Mytilus galloprovincialis MGAL_10B054994, Copine-3

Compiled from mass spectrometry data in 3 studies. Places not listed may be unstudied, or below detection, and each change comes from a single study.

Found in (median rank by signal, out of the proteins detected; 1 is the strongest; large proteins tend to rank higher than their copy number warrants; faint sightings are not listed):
- hemocytes | rank 230 of 1100 (1 study)
- gill | rank 730 of 3600 (1 study)
- oocytes | rank 1000 of 2700 (1 study)